Title: Mus musculus Zc2hc1a Zinc finger C2HC domain-containing protein 1A [Q8BJH1]

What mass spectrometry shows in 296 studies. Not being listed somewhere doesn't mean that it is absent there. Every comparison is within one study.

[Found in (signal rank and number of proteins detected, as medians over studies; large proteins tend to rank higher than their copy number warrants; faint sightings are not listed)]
- podocytes — #230 of 7400 (1 study)
- primary neurons — #430 of 9200 (1 study)
- thalamus — #1100 of 8800 (1 study)
- cortical neurons — #820 of 5200 (8 studies, middle half 610 to 1000)
- EpH4 cells — #500 of 1800 (1 study)
- olfactory bulb — #740 of 3600 (3 studies, 220 to 1500)
- frontal cortex — #1000 of 5400 (2 studies, 710 to 1400)
- hippocampal neurons — #1200 of 7300 (2 studies, 840 to 1600)
- prefrontal cortex — #1200 of 5600 (4 studies, 1100 to 1500)
- cortical neurons (Mus musculus with West Nile virus) — #1100 of 4800 (1 study)
- striatum — #1200 of 4900 (10 studies, middle half 850 to 1300)
- glomeruli — #1600 of 9700 (1 study)
- tenocytes — #1300 of 6200 (1 study)
- kidney glomerulus — #1600 of 8800 (1 study)
- embryo head — #1500 of 7400 (1 study)
- hypothalamus — #1400 of 6200 (6 studies, 810 to 2500)
- cultured hippocampal neurons — #1200 of 4400 (1 study)
- ventral tegmental area — #1100 of 3200 (1 study)
- thoracic aorta — #1700 of 7900 (1 study)
- cerebellum — #1500 of 5700 (8 studies, middle half 1300 to 2000)
- cerebral cortex — #1400 of 4800 (14 studies, middle half 1200 to 1600)
- inhibitory forebrain neurons — #1200 of 3800 (1 study)
- calvarial osteoblasts — #1400 of 4800 (1 study)
- mixed forebrain culture — #1200 of 3300 (1 study)
- embryonic cerebral cortex — #1600 of 6200 (2 studies, 1300 to 2000)
- brain — #1500 of 5300 (39 studies, middle half 1100 to 1900)
- cortical astrocytes — #1700 of 6500 (1 study)
- muscle stem cells — #1800 of 6900 (1 study)
- sciatic nerve — #1800 of 6400 (5 studies, 1500 to 2200)
- CLU177 cells — #1400 of 4100 (1 study)
- primary myoblasts — #1700 of 6000 (1 study)
- motor cortex — #1000 of 2100 (1 study)
- glomerulus — #1700 of 5100 (4 studies, 960 to 2900)
- hippocampus — #1700 of 4900 (29 studies, middle half 1400 to 2200)
- Purkinje cells — #1200 of 2600 (1 study)
- brainstem — #1700 of 5000 (2 studies, 1300 to 2200)
- midbrain — #1800 of 5100 (1 study)
- spinal cord — #1500 of 3400 (4 studies, 1400 to 2300)
- B16-F10 cells — #2300 of 7400 (1 study)
- lung fibroblasts — #2200 of 7100 (1 study)
- kidney tubules — #2100 of 6100 (2 studies, 770 to 3400)
- cortex — #1800 of 4200 (3 studies, 1500 to 2200)
- epididymal white adipose tissue — #2100 of 5500 (2 studies, 1400 to 2800)
- lung — #2300 of 6600 (11 studies, middle half 2100 to 2700)
- corpus callosum — #2000 of 5100 (2 studies, 1600 to 2500)
- embryonic fibroblasts — #2300 of 6600 (16 studies, middle half 2100 to 3000)
- AML12 cells — #2200 of 5600 (2 studies, 1800 to 2500)
- aorta — #2000 of 4400 (3 studies, 1800 to 2200)
- mIMCD-3 cells — #2200 of 5100 (2 studies, 1900 to 2500)
- retina — #2500 of 6700 (4 studies, 700 to 4000)
- Pfa1 cells — #1900 of 4100 (1 study)
- alveolar type 2 cells — #1900 of 3700 (1 study)
- neuroblastoma tumor — #2900 of 8200 (2 studies, 2200 to 3600)
- MEF cells — #2300 of 5100 (1 study)
- NIH-3T3 cells — #2300 of 5300 (4 studies, 1600 to 3200)
- dorsal root ganglion — #2800 of 7900 (3 studies, 2300 to 2900)
- gonadal white adipocytes — #2800 of 7600 (1 study)
- cortico-hippocampal neurons — #2000 of 3800 (1 study)
- late 1-cell embryo — #2400 of 5200 (2 studies, 2000 to 2800)
- Pfa1 embryonic fibroblasts — #1800 of 2800 (1 study)
- peripheral nerve — #1800 of 2900 (1 study)
- mini-oocytes — #2600 of 6000 (1 study)
- posterior presomitic mesoderm — #2900 of 7400 (1 study)
- aortic root — #1700 of 2400 (1 study)
- spinal cord neural stem cells — #2600 of 5400 (1 study)
- circle of Willis — #2300 of 4000 (1 study)
- LLC cells — #2800 of 5500 (1 study)
- forebrain — #2600 of 4700 (2 studies, 1100 to 4100)
- late 2-cell embryo — #2700 of 5200 (2 studies, 2300 to 3200)
- MII oocytes — #2800 of 5200 (2 studies, 2400 to 3100)
- anterior presomitic mesoderm — #3300 of 7500 (1 study)
- pluripotent stem cells — #3300 of 7000 (1 study)
- somites — #3400 of 7500 (1 study)
- colon — #3700 of 8800 (3 studies, 3300 to 4700)
- mesangial cells — #2400 of 3500 (1 study)
- bone marrow-derived macrophages — #3400 of 7000 (2 studies, 2700 to 4100)
- testis — #4000 of 9600 (2 studies, 3400 to 4600)
- C2C12 cells — #3200 of 6100 (2 studies)
- kidney — #3700 of 7900 (5 studies, 3600 to 5200)
- embryonic stem cells — #3200 of 5700 (11 studies, middle half 2900 to 3500)
- spleen — #3600 of 7600 (2 studies, 3400 to 3900)
- fibroblasts — #3400 of 6400 (2 studies, 2300 to 4400)
- mast cells — #3500 of 6600 (1 study)
- brain endothelial cells — #3700 of 7200 (1 study)
- cancer-associated fibroblasts — #3200 of 5500 (1 study)
- lung adenocarcinoma cells — #3200 of 5500 (1 study)
- neural retina — #3500 of 6200 (2 studies, 3000 to 3900)
- nucleus accumbens — #3200 of 5400 (1 study)
- heart — #3100 of 4900 (3 studies, 2800 to 4800)
- embryo — #3300 of 5400 (2 studies, 2800 to 3800)
- Neuro-2a cells — #3800 of 7200 (2 studies, 3200 to 4400)
- brown adipose tissue — #3600 of 6300 (2 studies, 2200 to 5000)
- visceral adipose tissue — #4400 of 8700 (1 study)
- gastruloids — #3500 of 5500 (1 study)
- CD8+ T cells — #4200 of 7700 (2 studies, 3400 to 5000)
- NSC-34 cells — #3800 of 6300 (1 study)
- cardiac outflow tract — #3800 of 6200 (1 study)
- paw skin — #4000 of 6900 (2 studies, 3800 to 4200)
- small cell lung cancer cells — #3700 of 5700 (1 study)
- hippocampal graft (Homo sapiens with Mus musculus) — #4300 of 7600 (1 study)
- subcutaneous adipose tissue — #4600 of 8700 (1 study)
- LM3 cells — #3700 of 5800 (1 study)
- skin fibroblasts — #3600 of 5400 (1 study)
- intestine — #4400 of 7800 (2 studies, 3800 to 5000)
- spermatocytes — #4200 of 7000 (1 study)
- B16 cells — #3800 of 5600 (1 study)
- cultured microglia — #4200 of 7000 (1 study)
- BMA3.1A7 cells — #3800 of 5500 (1 study)
- pancreas — #4500 of 7900 (1 study)
- pancreatic islets — #4700 of 8500 (2 studies, 4200 to 5200)
- MH22a cells — #4100 of 6300 (1 study)
- head — #3900 of 5800 (1 study)
- adipose tissue — #4200 of 6500 (1 study)
- CGR8 cells — #4100 of 6000 (1 study)
- spinal cord stem cell cultures — #4700 of 7700 (1 study)
- ML-1 cells — #4500 of 7100 (1 study)
- N9 microglia — #4300 of 6300 (1 study)
- pancreatic cancer cells — #4600 of 7100 (1 study)
- ovary — #5300 of 7900 (1 study)
- MIN6 cells — #5600 of 8300 (1 study)

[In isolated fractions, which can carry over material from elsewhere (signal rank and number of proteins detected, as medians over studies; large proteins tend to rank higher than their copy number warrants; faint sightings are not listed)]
- cortical neurons, membranes — #230 of 2100 (1 study)
- cortical neuron neurites, neurites — #540 of 4500 (1 study)
- frontal cortex, synaptosomes — #610 of 3000 (1 study)
- brain, synaptoneurosomes — #770 of 4300 (1 study)
- hippocampus, synaptosomes — #930 of 5000 (1 study)
- striatum, synaptosomes — #1300 of 7800 (1 study)
- brain, synaptic vesicles — #890 of 3100 (1 study)
- cerebral cortex, cytosol — #1500 of 8200 (1 study)
- hippocampus, cytosol — #1600 of 7800 (1 study)
- cortical neuron soma, soma — #1400 of 5800 (1 study)
- lung, nuclear extract — #1700 of 7400 (1 study)
- cerebral cortex, synaptoneurosomes — #2000 of 8600 (1 study)
- cerebral cortex, synaptosomes — #2300 of 8100 (1 study)

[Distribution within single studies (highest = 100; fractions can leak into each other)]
- late 1-cell embryo 100, 4-cell embryo 94, late 2-cell embryo 74, MII oocytes 73, down to blastocyst 23
- brain 100, kidney 28, liver 21
- brain 100, lung 31, subcutaneous white adipose tissue 23, heart 22, down to spleen 14
- sciatic nerve 100, dorsal spinal cord 81, dorsal root ganglion 40, paw skin 21
- fractions of neural stem cells: cytosol 100, whole 56, nucleus 27
- striatum 100, tectum 83, septum 78, frontal cortex 76, down to cerebellum 47

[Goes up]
- cultured early preimplantation embryos of mice; cycloheximide (12 h) vs untreated (12 h): 4x (n=2)
- intestinal epithelial cells isolated from the colon of mice; wild-type Citrobacter rodentium infection vs uninfected: 1.5x (n=2)
- cytoplasmic fraction of livers from 3-month-old C57BL/6 mice; hepatocyte-specific Atg7 knockout vs control: 6.2x
- allograft tumors of mouse melanoma cells grown in C57BL/6 mice; Ndufs4 knockout vs non-targeting control: 1.7x (n=4)
- mouse MH22a hepatoma cells; tirapazamine-resistant subline (kept in 5 µM tirapazamine) vs parental line: 1.6x (n=3)
- oocyte-like cells (mini-oocytes) induced in culture from mouse embryonic stem cells vs fully grown oocytes collected from ovaries of mice; 4F mini-oocytes (day 21) vs in vivo fully grown oocytes: 2.1x (n=3)
- neocortex lysate of CD-1 mice; E15.5 vs E14: 2x (n=3)
- mouse NIH-3T3 fibroblasts; valinomycin with oleic acid vs valinomycin alone: 2.6x (n=3)
- sorted male germ cells from mouse testis; round spermatids vs late diplotene spermatocytes: 1.6x (n=3)
- spleen of C57BL/6J mice; 4 weeks vs 1 week of age: 1.7x (n=10)

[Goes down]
- mouse oocytes and preimplantation embryos; 8-cell embryo vs 4-cell embryo: 1.9x (n=3)
- corpus callosum of mice; lysolecithin lesion at 7 dpi vs no injection: 1.8x (n=4)
- corpus callosum of mice; lysolecithin lesion at 14 dpi vs no injection: 1.6x (n=5)
- mouse embryonic fibroblasts and early iPSC colonies during reprogramming with Yamanaka factors; CYLD-deficient vs wild-type, day 3 of reprogramming: 1.9x (n=3)
- mouse embryonic fibroblasts and early iPSC colonies during reprogramming with Yamanaka factors; CYLD-deficient vs wild-type, day 4 of reprogramming: 2.7x (n=3)
- cultured early preimplantation embryos of mice; untreated culture for 12 h vs 0 h: 2.7x (n=2)
- mouse E14Tg2a embryonic stem cells; 2iL to serum/LIF for 3 days vs 2iL: 1.6x (n=3)
- medium conditioned for 24 h by gonadal white adipose tissue adipocytes from high-fat-diet-fed mice; medium from Atg7 knockout adipocytes vs medium from wild type adipocytes, both on high-fat diet: 1.7x (n=4)
- organic phase (non-RNA-bound) protein fraction (OOPS) of mouse iKras pancreatic ductal adenocarcinoma cells; Kras G12D induction (doxycycline 24 h) vs uninduced: 1.5x (n=8)
- immortalized adult-derived mouse microglial (IMG) cells; Kdm5b knockout pool vs wild type: 1.6x (n=3)
- distant normal liver tissue of mice with hepatocellular carcinoma; HCC recurrence vs no recurrence: quantified only in Non-recurrent (n=7)
- lung tissue of mice; bleomycin-induced fibrosis at day 28 vs healthy day 0: 1.5x (n=4)
- quiescent primary lung fibroblasts from mice, grown to confluence in culture; 450 mOsm/l medium vs 350 mOsm/l control, both at 37 °C: 1.7x (n=2)
- mouse embryonic fibroblast (MEF) cells; osmotic stress (sucrose 450 mosm/L, 24 h) vs control medium, both mock transfected: 2.6x (n=5)
- mouse embryonic fibroblast (MEF) cells; osmotic stress (sucrose 450 mosm/L, 24 h) vs control medium, both Bpgm knockdown: 3x (n=5)
- mouse NIH-3T3 fibroblasts; valinomycin vs vehicle: 1.7x (n=3)
- NIH3T3 mouse fibroblast stable clones expressing human Erk1; Erk1 R84H vs wild-type Erk1, day 3: 1.6x (n=3)
- oocytes isolated from mouse ovaries; postnatal day 15 vs day 10: 2.6x (n=6)
- sciatic nerve of 4-week-old male mice; spared nerve injury vs sham surgery, 14 days after: 1.8x (n=6)
- sorted male germ cells from mouse testis; early diplotene vs late pachytene spermatocytes: 1.5x (n=3)

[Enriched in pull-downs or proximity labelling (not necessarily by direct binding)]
- brain tissue of wild-type and R6/2 Huntington's disease model mice, co-immunoprecipitation; anti-RBM5 rabbit antibody pull-down vs no-antibody control, wild type: 4.4x (n=4)
- affinity pull-downs from cultured mouse cells; TUBA4A pull-down vs GFP alone: 760x (n=8)
- streptavidin pull-downs from L3-L5 dorsal root ganglia of adult mice fed biotin water; Advillin-Cre TurboID vs Cre-negative control, both given biotin water: quantified only in TurboID neurons (n=8)
- anti-FLAG pull-downs from mouse embryonic fibroblasts; HDAC1-FLAG pull-down vs control pull-down: quantified only in HDAC1-FLAG (n=4)
- anti-HA pull-downs from mouse E14Tg2a embryonic stem cells; SPOCD1-ΔSPOC-HA pull-down vs empty cassette control: 2.3x (n=3)
- streptavidin pull-downs from medial forebrain bundle of adult mice with APEX2 expressed in dopaminergic neurons; APEX2 labeling vs APEX2-negative control: 8.3x (n=4)
- immunoprecipitates from mouse olfactory bulb extract; anti-α1 IP vs anti-Gria2/3 control IP: 2.5x (n=4)
- streptavidin pull-downs from plantar paw skin of adult mice fed biotin water; Advillin-Cre TurboID vs Cre-negative control, both given biotin water: quantified only in TurboID peripheral terminals (n=9)
- pull-downs with biotinylated peptides from sciatic nerve axoplasm of mice; R3 peptide pull-down vs A3 control peptide pull-down: quantified only in R3 peptide (n=3)
- sciatic nerve axoplasm of mice, pulled down with biotinylated RNA; B2 SINE 5' fragment RNA pull-down vs biotin-only pull-down: 4.1x (n=3)
- sciatic nerve axoplasm of mice, pulled down with biotinylated RNA; B2 SINE 3' fragment RNA pull-down vs biotin-only pull-down: 2.6x (n=3)

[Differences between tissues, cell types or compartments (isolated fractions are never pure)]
- Mus musculus; brain capillary fraction vs whole brain lysate: 4.5x lower (n=4)
- Mus musculus; isolated brain endothelial cells vs full brain tissue: 13x lower (n=4)
- Mus musculus; cerebellum vs frontal cortex: 1.6x lower (n=8)
- Mus musculus; dorsal spinal cord vs dorsal root ganglia: 2x higher (n=6)
- Mus musculus; kidney vs brain: 3.6x lower (n=2)
- Mus musculus; liver vs brain: 4.9x lower (n=2)
- Mus musculus; mesangial cells vs endothelial cells: 1.9x higher (n=5)
- mouse neural stem cells; nucleus vs whole cell input: 1.9x lower (n=4)
- mouse neural stem cells; nucleus vs cytosol: 3.4x lower (n=4)

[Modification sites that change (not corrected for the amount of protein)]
- S212 phosphorylation (Q8BJH1): mouse Ba/F3 pro-B cells expressing JAK2 V617F; Ybx1 shRNA knockdown vs non-targeting shRNA: 1.7x higher (n=4)
- S222 phosphorylation (Q8BJH1): mouse Ba/F3 pro-B cells expressing JAK2 V617F; Ybx1 shRNA knockdown vs non-targeting shRNA: 1.8x higher (n=4)
- S222 phosphorylation (Q8BJH1): quiescent primary lung fibroblasts from mice, grown to confluence in culture; 450 mOsm/l medium vs 350 mOsm/l control, both at 37 °C: 1.8x lower (n=2)
- T243 phosphorylation (Q8BJH1): mouse 3T3-L1 adipocytes differentiated in culture; chronic insulin vs untreated, both insulin-stimulated: 1.5x higher (n=4)
- T243 phosphorylation (Q8BJH1): mouse 3T3-L1 adipocytes differentiated in culture; TNF vs untreated, both insulin-stimulated: 1.8x higher (n=4)
- T243 phosphorylation (Q8BJH1): mouse 3T3-L1 adipocytes differentiated in culture; TNF vs untreated, both unstimulated: 1.7x higher (n=4)
- T243 phosphorylation (Q8BJH1): mouse embryonic stem cells (E14TG2a) differentiated towards epiblast-like cells; 1 h of epiblast-like cell induction vs untreated: 2.7x lower (n=4)
- T243 phosphorylation (Q8BJH1): quiescent primary lung fibroblasts from mice, grown to confluence in culture; 450 mOsm/l medium vs 350 mOsm/l control, both at 37 °C: 2.1x lower (n=2)
- T48 phosphorylation (Q8BJH1): cultured hippocampal neurons from mouse embryos (DIV21); high KCl (56 mM, 5 min) vs low KCl (5.6 mM, 5 min): 2.5x higher (n=4)